Protein changes in undifferentiated USP7 heterozygous knockout versus wild-type SH-SY5Y cells (rows 1–152 of 305)

USP7 is a deubiquitinase whose loss-of-function variants cause Hao-Fountain syndrome, a neurodevelopmental disorder. One USP7 allele was disrupted in SH-SY5Y neuroblastoma cells. Whole-cell proteomes were compared with wild-type cells, both kept undifferentiated in expansion medium.

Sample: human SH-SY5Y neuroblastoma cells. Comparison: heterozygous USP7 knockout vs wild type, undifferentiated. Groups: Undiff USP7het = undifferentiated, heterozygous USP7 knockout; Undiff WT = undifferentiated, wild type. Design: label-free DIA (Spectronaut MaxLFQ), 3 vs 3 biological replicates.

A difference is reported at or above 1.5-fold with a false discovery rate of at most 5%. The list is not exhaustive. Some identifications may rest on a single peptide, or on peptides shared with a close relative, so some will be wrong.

Of 5495 proteins compared, 205 were higher and 100 lower in “Undiff USP7het” than in “Undiff WT”.

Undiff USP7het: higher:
ANXA1 [30x]
TRIM16 [14x]
EPHB2 [6.8x]
NPY [6.4x]
LPP [5.2x]
AASS [5.1x]
NECAB2 [5.1x]
ARHGAP42 [5x]
CROT [4.5x]
MYO1D [4.2x]
GRAMD1A [4.1x]
NQO2 [4x]
TAGLN [3.9x]
ATP11A [3.6x]
LAMP5 [3.6x]
SPRY1 [3.5x]
MVP [3.5x]
IFITM1/IFITM3/IFITM2 [3.4x]
LAMA5 [3.3x]
NDRG1 [3.3x]
CYP2U1 [3.3x]
FAM169A [3.1x]
PEG10 [3.1x]
HOMER3 [3x]
NIN [3x]
SDSL [3x]
DCLK1 [3x]
SYPL1 [2.9x]
PSD3 [2.9x]
CARD19 [2.8x]
KDM5C [2.8x]
CD9 [2.8x]
TSPAN6 [2.8x]
GAP43 [2.7x]
PDZRN3 [2.7x]
ACE [2.7x]
TTC19 [2.7x]
PYGL [2.6x]
SMARCD3 [2.6x]
PLCD1 [2.6x]
GNG5B/GNG5 [2.6x]
CD151 [2.6x]
SPATS2L [2.6x]
S100A13 [2.6x]
PLEKHA5 [2.5x]
SYT4 [2.5x]
SYNGR2 [2.4x]
C4A [2.4x]
UBE2Z [2.4x]
WIPI2 [2.4x]
TRAM1 [2.4x]
MAN1A1 [2.4x]
DAGLB [2.4x]
MGST3 [2.3x]
GSTA4 [2.3x]
CCS [2.3x]
TMEM106B [2.3x]
SSH3 [2.3x]
PTPRE [2.3x]
ACTA2 [2.2x]
OPTN [2.2x]
SPARC [2.2x]
GPX8 [2.2x]
EPHA2 [2.2x]
DPY19L2 [2.2x]
FUCA1 [2.2x]
MAPK9 [2.2x]
CD47 [2.2x]
GPC6 [2.1x]
SORL1 [2.1x]
PAM [2.1x]
ENDOD1 [2.1x]
EPB41L5 [2.1x]
TAX1BP3 [2.1x]
LONRF2 [2.1x]
DHCR24 [2.1x]

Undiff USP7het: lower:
NEFM [8.3x]
HSPA2 [7.5x]
CCNDBP1 [6.5x]
ELL3 [5.3x]
INA [5.1x]
TMEM119 [4.5x]
MAOB [4.3x]
TUBB4A [4.2x]
APBA2 [4.1x]
DYNC2LI1 [3.8x]
TES [3.8x]
TAGLN3 [3.7x]
RAB6C [3.6x]
RCOR2 [3.6x]
GAREM1 [3.3x]
NEFL [3.2x]
PROX1 [3.2x]
DDC [3.2x]
ATP7A [3.1x]
GNG8 [3x]
CNTN1 [2.9x]
ELAVL3 [2.9x]
PPM1E [2.8x]
TOR2A [2.8x]
AKR1C3 [2.7x]
LYN [2.6x]
USP7 [2.6x]
IRS2 [2.6x]
TENM3 [2.5x]
UNC5B [2.5x]
CRMP1 [2.5x]
ECT2 [2.5x]
CRYM [2.4x]
PNMA2 [2.3x]
RNF220 [2.3x]
C11orf96 [2.3x]
TFAP2B [2.3x]
VGF [2.2x]
DBH [2.2x]
SMAP [2.1x]
ISL1 [2.1x]
STMN2 [2.1x]
S100A6 [2.1x]
RFX2/RFX3 [2.1x]
RBP1 [2x]
KBTBD11 [2x]
PLS3 [2x]
CKMT1A [2x]
ERCC6L [1.9x]
HSPA4L [1.9x]
FAU [1.9x]
PRR3 [1.9x]
GSE1 [1.8x]
GRK3 [1.8x]
CISD1 [1.8x]
MAP2 [1.8x]
PHIP [1.8x]
CFDP1 [1.8x]
ALKBH2 [1.7x]
AKAP1 [1.7x]
ASF1A [1.7x]
ALDOC [1.7x]
ADI1 [1.7x]
NRCAM [1.6x]
CTDSPL2 [1.6x]
CTSC [1.6x]
TIMELESS [1.6x]
UHRF1 [1.6x]
PPP3CA [1.6x]
ASMTL [1.6x]
H2AZ1/H2AZ2 [1.6x]
PLEKHA6 [1.6x]
HTATSF1 [1.6x]
HDDC2 [1.6x]
CYCS [1.6x]
EEF1A2 [1.6x]

USP7 is reduced about 2.6-fold. Neuronal proteins such as neurofilaments M and L, alpha-internexin, ELAVL3 and DOPA decarboxylase are lower, while annexin A1 rises about 30-fold. SH-SY5Y cultures contain interconvertible neuronal and substrate-adherent cell types, and this is a single engineered clone, so shifts in cell composition may contribute.